Rattus norvegicus Kinesin-like protein (Kif23) [A0A0G2K7Y7]

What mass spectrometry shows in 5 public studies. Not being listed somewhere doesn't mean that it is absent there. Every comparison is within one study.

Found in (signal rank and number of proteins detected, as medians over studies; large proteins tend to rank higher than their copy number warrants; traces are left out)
• primitive heart tube  rank 1600 of 7100 (1 study)
• INS-1 cells  rank 1500 of 5000 (1 study)
• heart primordium  rank 1900 of 7200 (1 study)
• urine  rank 1000 of 1900 (1 study)
• INS-1E cells  rank 6100 of 10000 (1 study)

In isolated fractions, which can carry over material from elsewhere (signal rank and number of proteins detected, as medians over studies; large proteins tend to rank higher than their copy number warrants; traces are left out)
• L6 myoblasts, membranes  rank 690 of 6200 (1 study)
• INS-1E cells, nucleus  rank 2200 of 9300 (1 study)

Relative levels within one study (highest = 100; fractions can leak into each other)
• fractions of INS-1E cells: nucleus 100, membranes 17, whole 13, cytoplasm 6

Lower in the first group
• 1 day of differentiation vs undifferentiated myoblasts, in membrane-enriched fraction of rat L6 myoblast cell line differentiated into myotubes: 1.4× (n=3)
• 3 days of differentiation vs undifferentiated myoblasts, in membrane-enriched fraction of rat L6 myoblast cell line differentiated into myotubes: 5.7× (n=3)
• 7-day myotubes vs undifferentiated myoblasts, in membrane-enriched fraction of rat L6 myoblast cell line differentiated into myotubes: 5.6× (n=3)

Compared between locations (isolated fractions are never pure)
• nucleus vs total lysate, in Rattus norvegicus INS-1E cells: 7× higher (n=3)